## Metabolite changes in Saccharomyces cerevisiae carrying the histone H3 H113N mutation compared with wild type

Yeast cells whose histone H3 carries a histidine-to-asparagine change at residue 113 were compared with wild-type cells, both grown in synthetic complete medium. Histidine 113 helps form the copper-binding site at the interface between the two H3 molecules of the nucleosome. The mutation reduces the enzyme activity by which histone H3 converts Cu2+ to Cu1+, and so lowers the cell's supply of cuprous copper.

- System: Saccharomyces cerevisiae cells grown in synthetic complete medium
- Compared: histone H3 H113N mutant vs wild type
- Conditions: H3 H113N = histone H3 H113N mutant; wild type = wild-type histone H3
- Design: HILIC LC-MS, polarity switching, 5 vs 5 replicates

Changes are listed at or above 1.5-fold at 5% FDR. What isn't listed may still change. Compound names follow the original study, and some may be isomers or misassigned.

Of 118 compounds tested, 24 were higher and 18 lower in “H3 H113N” than in “wild type”.

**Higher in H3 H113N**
- Kynurenine	6.9×, 5/5 agree
- CAR 2:0	4.7×, 5/5 agree
- gamma-Butyrobetaine	3.5×, 5/5 agree
- Oleic acid	3.1×, 5/5 agree
- Inosine	2.8×, 5/5 agree
- 2-Hydroxyglutaric acid	2.7×, 5/5 agree
- Cytidine	2.7×, 5/5 agree
- Ornithine	2.6×, 5/5 agree
- dCTP	2.5×, 5/5 agree
- Quinolinic acid	2.5×, 5/5 agree
- Citrulline	2.5×, 5/5 agree
- Guanosine	2.3×, 5/5 agree
- Phosphoenolpyruvic acid	2.2×, 4/5 agree
- Glycerophosphocholine	2.2×, 5/5 agree
- Sorbitol	2.1×, 5/5 agree
- Tyrosine	2.1×, 5/5 agree
- Picolinic acid	2×, 5/5 agree
- Riboflavin	1.9×, 5/5 agree
- dTTP	1.8×, 5/5 agree
- Carnitine	1.8×, 5/5 agree
- Carbamoylaspartic acid	1.7×, 5/5 agree
- S-Adenosylmethionine	1.7×, 5/5 agree
- Alanine	1.6×, 5/5 agree
- Phosphoglyceric acid	1.6×, 5/5 agree

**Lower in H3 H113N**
- NADH	4.9×, 5/5 agree
- AMP	3.1×, 5/5 agree
- S-Adenosylhomocysteine	2.9×, 5/5 agree
- CoA	2.8×, 5/5 agree
- GMP	2.7×, 5/5 agree
- UMP	2.6×, 5/5 agree
- Cystathionine	2×, 5/5 agree
- CMP	2×, 5/5 agree
- Adenosine	2×, 5/5 agree
- UDP	1.9×, 5/5 agree
- Argininosuccinic acid	1.9×, 5/5 agree
- PE	1.8×, 5/5 agree
- Pyruvic acid	1.7×, 5/5 agree
- ADP	1.6×, 5/5 agree
- GDP	1.6×, 5/5 agree
- Threonine	1.6×, 5/5 agree
- Phosphoethanolamine	1.5×, 5/5 agree
- Methionine sulfoxide	1.5×, 5/5 agree

Kynurenine and quinolinic acid, intermediates of the kynurenine route to NAD+, and the side product picolinic acid are higher in the mutant, while NADH is lower. Ornithine and citrulline rise while argininosuccinic acid falls, and several nucleoside monophosphates, including AMP, GMP, UMP and CMP, drop. The comparison rests on a single engineered strain, so some differences could come from the strain background rather than from the histone mutation itself.